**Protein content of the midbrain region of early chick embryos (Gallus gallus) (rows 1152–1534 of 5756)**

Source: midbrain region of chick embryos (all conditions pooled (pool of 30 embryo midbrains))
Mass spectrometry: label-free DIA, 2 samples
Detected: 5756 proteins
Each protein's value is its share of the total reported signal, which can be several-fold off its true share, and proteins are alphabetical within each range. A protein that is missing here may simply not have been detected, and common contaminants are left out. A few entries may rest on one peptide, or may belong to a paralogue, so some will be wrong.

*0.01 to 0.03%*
Gene,Accession,Protein name
A0A1D5PDY4,A0A1D5PDY4,Uncharacterized protein
A0A3Q2TRP3,A0A3Q2TRP3,LAIKA domain-containing protein
A0A3Q2TS28,A0A3Q2TS28,DUF383 domain-containing protein
A0A3Q2TUC5,A0A3Q2TUC5,Glycine hydroxymethyltransferase
A0A3Q2TXE3,A0A3Q2TXE3,E3_UBR4_N domain-containing protein
A0A3Q2U164,A0A3Q2U164,Uncharacterized protein
A0A3Q2U335,A0A3Q2U335,ADF-H domain-containing protein
A0A3Q2U5G8,A0A3Q2U5G8,Uncharacterized protein
A0A3Q2U5U9,A0A3Q2U5U9,Uncharacterized protein
A0A3Q2UPU0,A0A3Q2UPU0,Uncharacterized protein
AAR2,F1P5Y2,AAR2 splicing factor homolog
ACAC,P11029,Acetyl-CoA carboxylase
ACBD6,E1C483,Acyl-CoA-binding domain-containing protein 6
ACSF2,E1BS15,Uncharacterized protein
ACTR2,P53488,Actin-related protein 2
ADK,A0A1D5NZY6,Adenosine kinase
ADSL,P21265,Adenylosuccinate lyase
AFDN,A0A1D5P8Z8,Uncharacterized protein
AHCTF1,A0A3Q2U0K2,Uncharacterized protein
AIMP2,F1NSQ1,Aminoacyl tRNA synthase complex-interacting multifunctional protein 2
AK1,P05081,Adenylate kinase isoenzyme 1
AKT1,A0A3Q2U4X3,RAC-PK-alpha
ALG12,F1P077,Mannosyltransferase
AMT,P28337,"Aminomethyltransferase, mitochondrial"
ANK3,A0A1D5P8M1,Uncharacterized protein
ANKFY1,F1NSB6,FYVE-type domain-containing protein
ANKLE2,A0A1D5NYB5,LEM domain-containing protein
ANXA5,P17153,Annexin A5
AP1G1,F1NDA9,AP-1 complex subunit gamma
AP2M1,Q5ZMP6,AP-2 complex subunit mu
AP3M1,Q5ZMP7,AP-3 complex subunit mu-1
APEH,A0A1D5PTU5,Acylamino-acid-releasing enzyme
ARFGAP1,F1N8K3,Arf-GAP domain-containing protein
ARFIP1,A0A1D5P997,AH domain-containing protein
ARHGAP17,A0A1D5P8B1,Uncharacterized protein
ARL6IP1,Q5ZLB2,Uncharacterized protein
ARL8B,F1P0Z7,Uncharacterized protein
ARPC5,Q5ZMV5,Actin-related protein 2/3 complex subunit 5
ARPP19,Q5ZLY8,cAMP-regulated phosphoprotein 19
ASPH,A0A1D5NWS0,Asp-B-Hydro_N domain-containing protein
ATAD3B,A0A1D5NZS8,AAA domain-containing protein
ATP13A1,A0A1D5P2V5,Uncharacterized protein
ATP5E,A0A3Q2TXM3,Uncharacterized protein
ATP5PB,F1NSC1,ATP synthase subunit b
ATP6V1H,F1NW50,V-type proton ATPase subunit H
ATXN2L,A0A1D5PZ01,LsmAD domain-containing protein
BCAT1,A0A3Q2U4M1,Branched-chain-amino-acid aminotransferase
BID,A0A140T8G9,BH3-interacting domain death agonist
BOP1,A0A3Q2U1Z0,Ribosome biogenesis protein BOP1
CAB39,R4GI86,Uncharacterized protein
CACYBP,E1BQN9,Calcyclin-binding protein
CBX1,O93480,Chromobox protein (CHCB1)
CCDC25,A0A3Q2UCS5,Coiled-coil domain-containing protein 25
CDC2L1,A0A1D5NZU4,Protein kinase domain-containing protein
CDC37,A0A3Q2UCH4,Hsp90 chaperone protein kinase-targeting subunit
CDV3,Q5ZLH9,Protein CDV3 homolog
CEPT1,Q5ZKD1,Choline/ethanolaminephosphotransferase 1
CHMP5,E1BSI4,Uncharacterized protein
CIAPIN1,A0A1D5P9Q2,Anamorsin
CIAPIN1,Q5ZJA2,Anamorsin
CISD2,R4GLS1,ZnF_CDGSH domain-containing protein
CLNS1A,F1NYD4,Chloride conductance regulatory protein ICln
CLTB,A0A1D5PJ40,Clathrin light chain
CLUH,F1N988,Clustered mitochondria protein homolog
COMMD3,F1NJ25,COMM domain-containing protein 3
COPS2,E1C3U6,COP9 signalosome complex subunit 2
COPS4,Q5ZJV0,COP9 signalosome complex subunit 4
CORO1C,A0A1L1RWS8,Coronin
CPLX2,R4GKR7,Uncharacterized protein
CREPT,Q5F4B4,Cell-cycle related and expression-elevated protein in tumor
CRK,Q04929,Adapter molecule crk
CRKL,F1P241,Uncharacterized protein
CRLF3,F1NLE3,Fibronectin type-III domain-containing protein
CRNKL1,F1P3Q8,Uncharacterized protein
CSNK1E,Q5ZLL1,Casein kinase I isoform epsilon
CSNK2A1,P21868,Casein kinase II subunit alpha
CSTF2,A0A3Q2UCR0,RRM domain-containing protein
CTCF,Q08705,Transcriptional repressor CTCF
CTPS1,A0A1D5PSR2,CTP synthase
CTSC,F1NWG2,Cathepsin C
CYB5R1,A0A1L1RZM9,NADH-cytochrome b5 reductase
CYFIP1,E1BW56,Cytoplasmic FMR1-interacting protein
DBR1,Q5ZLM2,Lariat debranching enzyme
DCX,Q98SS5,Doublecortin
DDX18,F1NEQ3,RNA helicase
DDX24,F1NJ62,RNA helicase
DDX27,F1NQV5,RNA helicase
DHX36,A0A1D5PHB6,RNA helicase
DIABLO,F1NT58,"Diablo homolog, mitochondrial"
DIS3,A0A1D5NYV3,Uncharacterized protein
DLD,Q5ZM32,Dihydrolipoyl dehydrogenase
DNAJC2,F1P3V8,DnaJ homolog subfamily C member 2
DNM1,A0A3Q2U1D7,Dynamin GTPase
DPP9,A0A3Q2U8J3,Uncharacterized protein
DRG2,F1NIK3,Uncharacterized protein
DST,A0A1D5P0Y6,Uncharacterized protein
DTYMK,A0A1D5PKC2,dTMP kinase
EIF2A,Q5ZKC1,Eukaryotic translation initiation factor 2A
ELP3,Q5ZHS1,Elongator complex protein 3
EMB,F1NUG8,Uncharacterized protein
EPB41,A0A3Q2UIF9,
ERH,F1NHW3,Enhancer of rudimentary homolog
ESD,E1BXC2,S-formylglutathione hydrolase
ETFDH,A0A1L1RS76,Electron transfer flavoprotein-ubiquinone oxidoreductase
EXOSC1,A0A3Q2TVR5,S1 domain-containing protein
EXOSC2,A0A1L1RZU7,Ribosomal RNA-processing protein 4
EZR,Q9YGW6,Ezrin
F1NA05,F1NA05,Uncharacterized protein
F1NH79,F1NH79,DNA helicase
FAM193B,A0A1D5P4I8,FAM193_C domain-containing protein
FAM49B,A0A1D5PZ00,DUF1394 domain-containing protein
FERMT2,E1C0T6,PH domain-containing protein
FKBP8,A0A3Q2TXF9,Peptidylprolyl isomerase
FMR1,F1NF19,Synaptic functional regulator FMR1
FXR1,Q5F3S6,Uncharacterized protein
G3BP2,E1C769,Uncharacterized protein
G6PC3,A0A3Q2U8J2,Glucose-6-phosphatase
GAL11,Q6IV20,Gallinacin-11
GALE,F1NWD1,UDP-glucose 4-epimerase
GATAD2A,A0A1D5PFQ6,GATA-type domain-containing protein
GATD3A,F1NT93,Uncharacterized protein
GFPT2,A0A1D5PH72,Glutamine--fructose-6-phosphate transaminase (isomerizing)
GIGYF2,A0A1D5PV32,GYF domain-containing protein
GLRX5,Q5ZK23,Glutaredoxin domain-containing protein
GMPPB,F1P574,Mannose-1-phosphate guanylyltransferase
GPALPP1,A0A1D5PNN0,GPALPP motifs-containing protein 1
GSTK1,F1N9G6,Glutathione S-transferase kappa
GSTZ1,A0A1D5PN41,Maleylacetoacetate isomerase
H2AZ2/H2AFZ,P02272,Histone H2A.V
HAT1,F1P5A3,Histone acetyltransferase type B catalytic subunit
HELLS,F1P5V4,Uncharacterized protein
HIBADH,A0A1D5PH80,3-hydroxyisobutyrate dehydrogenase
HK2,A0A1D5PEV5,Hexokinase
HKDC1,E1BRU7,Hexokinase
HMBS,A0A1D5NZ54,Hydroxymethylbilane synthase
HMGB2,F1NPU8,High mobility group protein B2
HMGCL,P35915,"Hydroxymethylglutaryl-CoA lyase, mitochondrial"
HN1L,F1P0P0,Uncharacterized protein
HNRNPLL,F1P0T4,Uncharacterized protein
HOOK3,A0A3Q2UA27,Uncharacterized protein
HSPH1,E1BT08,Heat shock 110 kDa protein
HYPK,E1BWS9,HYPK_UBA domain-containing protein
IDH1,F1NPG2,Isocitrate dehydrogenase
IFI35,E1C4J8,Uncharacterized protein
IGBP1,A0A3Q3ALP4,Uncharacterized protein
IK,Q5ZHM2,Uncharacterized protein
ITPA,F1NLH9,Inosine triphosphate pyrophosphatase
JMJD6,Q5ZMK5,Bifunctional arginine demethylase and lysyl-hydroxylase JMJD6
JUP,E1C1V3,Junction plakoglobin
KDELC1,E1BSM9,CAP10 domain-containing protein
KDM1A,A0A1D5P6W8,Lysine-specific histone demethylase
KDM3B,F1NJZ2,JmjC domain-containing protein
KHDRBS1,A0A1D5PJQ8,"KH domain-containing, RNA-binding, signal transduction-associated protein 1"
KIF23,A0A1D5PDE8,Kinesin-like protein
KIF5B,E1C3A1,Kinesin-like protein
KLC2,A0A1D5P344,Kinesin light chain
KPNA6,F7B5S0,Importin subunit alpha
LAMC1,A0A3Q2UAJ4,Uncharacterized protein
LANCL2,A0A1D5PY54,Uncharacterized protein
LBR,F6UZR6,3-beta-hydroxysterol Delta (14)-reductase
LDB1,O42252,LIM domain-binding protein 1
LDHA,P00340,L-lactate dehydrogenase A chain
LGMN,E1C958,Asparaginyl endopeptidase
LMNB1,F1NAM2,Lamin-B1
LOC107051197,A0A3Q3AVY2,Brix domain-containing protein
LOC107056600,E1C8U1,Nucleoporin NUP53
LOC112531384,A0A3Q3AMS8,AAA_lid_3 domain-containing protein
LOC420039,A0A1D5PMQ5,IF rod domain-containing protein
LOC770996,F1NHN3,L-gulonolactone oxidase
LOC772071,E1BXR1,Prefoldin subunit 3
LRWD1,E1BZ62,Uncharacterized protein
LZTFL1,A0A3Q3B012,Leucine zipper transcription factor-like protein 1
MADH2,Q8UWF3,Mothers against decapentaplegic homolog
MAP1LC3A,A0A1D5PFR7,Uncharacterized protein
MAPRE2,Q5ZKK1,Microtubule-associated protein RP/EB family member 2
MARS,A0A1D5PHR5,"Methionine--tRNA ligase, cytoplasmic"
MBD3,A0A3Q2U2C4,MBD domain-containing protein
MCTS1,Q5ZI42,Malignant T-cell-amplified sequence 1
MDN1,A0A1L1RY70,Midasin
MFSD5,A0A1D5PLZ5,Major facilitator superfamily domain-containing protein 5
MGEA5,F1NU68,Protein O-GlcNAcase
MGST1,F1NT14,Glutathione transferase
MKI67,A0A3Q2TS84,FHA domain-containing protein
MPDZ,A0A3Q2TSM1,Uncharacterized protein
MRPL13,A0A1D5PRK3,Uncharacterized protein
MRPL19,A0A1D5P899,Uncharacterized protein
MRPL21,E1BWV6,Uncharacterized protein
MRPL37,Q5ZI69,Large ribosomal subunit protein mL37
MRPL40,A0A3Q2UBI9,Uncharacterized protein
MRPL9,A0A1D5PRM3,"39S ribosomal protein L9, mitochondrial"
MRPS5,F1NYZ1,S5 DRBM domain-containing protein
MRPS7,Q5ZMU0,Small ribosomal subunit protein uS7m
MRTO4,F1P353,Ribosome assembly factor mrt4
MSI1,A0A3Q2UHP1,Uncharacterized protein
MT-ND3,P18938,NADH-ubiquinone oxidoreductase chain 3
MTDH,A0A1D5PR60,Uncharacterized protein
MTX2,E1BVN1,Uncharacterized protein
MVP,Q5ZMI4,Major vault protein
MYH11,P10587,Myosin-11
NAA40,A0A1D5P6G2,N-alpha-acetyltransferase 40
NAE1,Q5ZIE6,NEDD8-activating enzyme E1 regulatory subunit
NAPA,A0A1D5NV75,Uncharacterized protein
NAT10,E1C7J9,RNA cytidine acetyltransferase
NCKAP1,A0A3Q2UHS2,Uncharacterized protein
NDUFA10,F1NPM6,"NADH dehydrogenase [ubiquinone] 1 alpha subcomplex subunit 10, mitochondrial"
NDUFA12,F1NW95,NADH dehydrogenase [ubiquinone] 1 alpha subcomplex subunit 12
NDUFA5,E1BRT9,Complex I subunit B13
NDUFA7,E1C645,Complex I-B14.5a
NDUFA9,Q5ZI00,Epimerase domain-containing protein
NDUFB6,E1BT94,Complex I-B17
NDUFB9,A0A1D5PNM0,Complex I-B22
NDUFS4,A0A1L1RM23,"NADH dehydrogenase [ubiquinone] iron-sulfur protein 4, mitochondrial"
NELFA,F1NCM6,HDAg domain-containing protein
NFS1,A0A1D5P7V7,"Cysteine desulfurase, mitochondrial"
NIF3L1,F1NDR9,NIF3-like protein 1
NIFK,F1NT45,RRM domain-containing protein
NIPSNAP2,F1NZ68,NIPSNAP domain-containing protein
NOLC1,A0A1D5PUU2,LisH domain-containing protein
NPC1,F1NQT4,SSD domain-containing protein
NPLOC4,A0A1L1RME9,MPN domain-containing protein
NSF,E1BQU4,Vesicle-fusing ATPase
NUBP2,Q5ZKV4,Cytosolic Fe-S cluster assembly factor NUBP2
NUDCD1,A0A1D5PBW1,NudC domain-containing protein 1
NUDT21,A0A3Q2UEY5,Nudix hydrolase domain-containing protein
NUP155,F1NPS0,Uncharacterized protein
NUP37,E1BYD2,Uncharacterized protein
NUP50,Q5F473,RanBD1 domain-containing protein
NUP62,F1NFA8,Nsp1_C domain-containing protein
NUP93,A0A1D5PFL9,Nuclear pore complex protein Nup93
OGT,A0A1D5P0Y1,O-GlcNAc transferase subunit p110
OvoDA1,D5GR58,Gallin protein
PAF1,A0A1D5P117,RNA polymerase II-associated factor 1 homolog
PAPOLB,A0A1D5P5T8,Poly(A) polymerase
PAPSS1,E1C8P2,Uncharacterized protein
PARG,F1NY76,Poly(ADP-ribose) glycohydrolase
PAWR,F1NA74,Uncharacterized protein
PCNP,F1NMQ3,PEST proteolytic signal-containing nuclear protein
PDCD10,Q5ZIV5,Programmed cell death protein 10
PDCL3,F1P5G4,Phosducin domain-containing protein
PDE12,A0A3Q2UIK2,Endo/exonuclease/phosphatase domain-containing protein
PDXP,F1NC58,Uncharacterized protein
PFDN4,F1NP43,Prefoldin subunit 4
PFKP,A0A1D5NYM1,ATP-dependent 6-phosphofructokinase
PGM2,A0A1D5NV65,Uncharacterized protein
PGP,Q5F4B1,Glycerol-3-phosphate phosphatase
PLRG1,A0A1L1RM96,Uncharacterized protein
PMPCB,F1P3S2,
POLR2E,F1NHV9,DNA-directed RNA polymerase II subunit E
POLR2H,A0A1D5PED8,Uncharacterized protein
PPP1R2,Q5F327,Uncharacterized protein
PPP2R2D,Q5ZIY5,Serine/threonine-protein phosphatase 2A 55 kDa regulatory subunit B delta isoform
PPP2R5A,E1C5A3,Serine/threonine protein phosphatase 2A regulatory subunit
PPP2R5D,A0A1D5PDC7,Serine/threonine protein phosphatase 2A regulatory subunit
PPP4R3B,A0A1D5PRX6,SMK-1 domain-containing protein
PRKAR1A,Q5ZM91,cAMP-dependent protein kinase type I-alpha regulatory subunit
PRMT1,F1NJK8,Uncharacterized protein
PRPF38A,E1C6A8,Pre-mRNA-splicing factor 38A
PRPF6,F1N9U0,PRP6 homolog
PSIP1,Q5XXA9,Lens epithelium-derived growth factor
PSMA3,Q5ZLI2,Proteasome subunit alpha type
PSMB2,R4GLB3,Proteasome subunit beta
PSMB5,P34065,Proteasome subunit beta type-5
PSMF1,Q5ZJL3,Proteasome inhibitor PI31 subunit
PSMG1,Q5F3H4,Proteasome assembly chaperone 1
PTCD3,F1ND93,Uncharacterized protein
PTGR1,F1NCM5,15-oxoprostaglandin 13-reductase
PTMA,A0A1D5PPP9,Uncharacterized protein
PTPA,Q5ZM56,Serine/threonine-protein phosphatase 2A activator
PTPN11,Q90687,Tyrosine-protein phosphatase non-receptor type 11
PUM3,E1C1R5,PUM-HD domain-containing protein
Q08393,Q08393,Glutathione S-transferase
QKI,Q9YH18,KH domain-containing RNA-binding protein QKI
RAB18,Q5ZLG1,Ras-related protein Rab-18
RAB21,F1NC27,Ras-related protein Rab-21
RAB4A,A0A1D5NWR3,Ras-related protein Rab-4
RAB5A,Q5ZIP7,Uncharacterized protein
RABIF,E1C3Q7,Uncharacterized protein
RAD21,A0A1D5PM87,Uncharacterized protein
RAD23B,F1N9B7,Uncharacterized protein
RAP1GDS1,A0A1D5P5E0,Uncharacterized protein
RBM10,A0A1D5PQ66,Uncharacterized protein
RBM19,A0A1L1RM99,Uncharacterized protein
RBM45,F1NEX8,Uncharacterized protein
RBMS1,A0A3Q2TWL1,Uncharacterized protein
RCOR1,E1BWG6,Uncharacterized protein
RFC5,A0A1L1RNZ5,AAA domain-containing protein
RFX3,A0A3Q2UHK2,RFX-type winged-helix domain-containing protein
RPA1,Q5ZJJ2,Replication protein A 70 kDa DNA-binding subunit
RPA2,Q5ZLH1,RPA_C domain-containing protein
RRP1B,A0A1D5PAP2,Uncharacterized protein
RRP9,A0A1D5NYZ0,Uncharacterized protein
RRS1,A0A1D5P6R9,Ribosome biogenesis regulatory protein
SAAL1,R4GIB7,Uncharacterized protein
SAMM50,E1C8A2,POTRA domain-containing protein
SCRN1,F1N8X7,Uncharacterized protein
SEC24A,E1BSA7,Uncharacterized protein
SEC24C,E1BUD8,Uncharacterized protein
SEC31A,Q5F3X8,Protein transport protein Sec31A
SEC61A1,A0A3Q2UI63,Plug_translocon domain-containing protein
SEC61B,F1NWX7,Protein transport protein Sec61 subunit beta
SEPTIN11,A0A1D5PJI5,Septin
SERPINH1,P13731,Serpin H1
SF3B5,A0A1D5P7U7,Splicing factor 3B subunit 5
SGPL1,F1NMD8,Uncharacterized protein
SH3GL1,Q8AXV0,Endophilin-A2
SHMT1,A0A1D5P3J8,Serine hydroxymethyltransferase
SLC2A1,A0A1D5P4W9,"Solute carrier family 2, facilitated glucose transporter member 1"
SLC33A1,E1C7F5,Uncharacterized protein
SMARCA4,A0A3Q3A3K3,Uncharacterized protein
SMARCA5,A0A3S5ZP89,Uncharacterized protein
SMARCC2,A0A1D5P9D7,Uncharacterized protein
SMARCE1,A0A1L1RRC3,HMG box domain-containing protein
SNUPN,Q5ZI43,Snurportin-1
SNW1,F1NNJ3,SNW domain-containing protein 1
SNX12,A0A1D5PK63,PX domain-containing protein
SPATS2,A0A1D5P8H6,Uncharacterized protein
SPCS3,P28687,Signal peptidase complex subunit 3
SQLE,A0A1D5NWK3,Squalene monooxygenase
SRP72,Q5ZKZ5,Signal recognition particle subunit SRP72
SSBP2,F1NTD5,LisH domain-containing protein
SSBP3,Q98948,Single-stranded DNA-binding protein 3
STAU1,F1NHD1,Uncharacterized protein
STAU2,A0A1D5PAM6,Double-stranded RNA-binding protein Staufen homolog 2
STIM2,F1NIK8,SAM domain-containing protein
STUB1,Q5ZHY5,E3 ubiquitin-protein ligase CHIP
TACC2,A0A1D5PHE0,TACC_C domain-containing protein
TBCB,A0A3Q2U328,Tubulin-folding cofactor B
TBCC,A0A3Q2UCK3,Tubulin-folding cofactor C
TCEA1,Q5ZHQ8,Transcription elongation factor
TCIRG1,A0A1D5P1Y9,V-type proton ATPase subunit a
TCOF1,F1NRG3,LisH domain-containing protein
TFRC,F1NTM6,Transferrin receptor protein 1
TGS1,F1NL90,Trimethylguanosine synthase
THOC1,A0A1L1RME0,Death domain-containing protein
THOC5,Q5ZJK1,THO complex subunit 5 homolog
THOP1,A0A1D5PIZ1,Peptidase_M3 domain-containing protein
TIMM17B,F1NM85,Mitochondrial import inner membrane translocase subunit TIM17
TIMM50,A0A3Q2TSK1,Mitochondrial import inner membrane translocase subunit TIM50
TLN1,P54939,Talin-1
TM9SF3,A0A3Q2U3C3,Transmembrane 9 superfamily member
TMCO1,A0A1L1RIN1,Calcium load-activated calcium channel
TMED2,Q5ZKB0,GOLD domain-containing protein
TMEM126A,E1C1X1,Uncharacterized protein
TMEM55A,A0A1D5PD65,"Phosphatidylinositol-4,5-bisphosphate 4-phosphatase"
TMX3,F1P212,Thioredoxin domain-containing protein
TMX4,R4GFY2,Thioredoxin domain-containing protein
TNKS1BP1,A0A3Q2U400,Tankyrase_bdg_C domain-containing protein
TOM1L2,F1NIQ4,Uncharacterized protein
TPM2,A0A452J805,Tropomyosin beta chain
TPR,A0A1D5PMN3,Nucleoprotein TPR
TRAPPC13,A0A1L1RS53,Trafficking protein particle complex subunit 13
TRAPPC8,A0A1D5PD88,Uncharacterized protein
TRIM7.2,A5HUJ4,Tripartite motif protein 7
TRIM71,Q1PRL4,E3 ubiquitin-protein ligase TRIM71
TRIP12,A0A1D5PCA7,E3 ubiquitin-protein ligase TRIP12
TRMT1L,A0A1D5NZG5,TRMT1-like protein
TRMT61B,E1BW99,tRNA (adenine(58)-N(1))-methyltransferase
TTBK1,A0A3Q2UC83,Protein kinase domain-containing protein
TTR,P27731,Transthyretin
TXNRD3,A0A1D5PL53,Thioredoxin-disulfide reductase
U2AF1,Q98SE2,U2snRNP auxiliary factor small subunit
UBA52,O42388,Ubiquitin-60S ribosomal protein L40
UBA6,A0A3Q3A7L5,UBA_e1_C domain-containing protein
UBAP2L,A0A1D5PCY0,UBA domain-containing protein
UBE2E3,E1BQY2,UBC core domain-containing protein
UBE2Q1,A0A1D5NVE2,UBC core domain-containing protein
UBE2U,R4GJY8,UBC core domain-containing protein
UBL5,A0A1D5PWV5,Ubiquitin-like protein 5
UBR5,A0A1D5PGS8,Uncharacterized protein
UROD,F1NBI2,Uroporphyrinogen decarboxylase
USO1,F1NJ69,Uso1_p115_head domain-containing protein
USP4,F1NE88,Ubiquitin carboxyl-terminal hydrolase
UTP3,A0A3Q2U489,Sas10 domain-containing protein
UTP4,E1C4A9,Uncharacterized protein
VCAN,E1BZM6,Versican core protein
WBP4,Q5F457,WW domain-binding protein 4
WDR33,A0A1D5P9L5,Uncharacterized protein
WDR36,F1NKR5,Utp21 domain-containing protein
XPO7,Q5ZLT0,Exportin-7
XRCC6,F1NED5,ATP-dependent DNA helicase 2 subunit 1
YES1,P09324,Tyrosine-protein kinase Yes
ZC3H15,Q5H7N8,Zinc finger CCCH domain-containing protein 15
ZC3H18,E1C1G5,Uncharacterized protein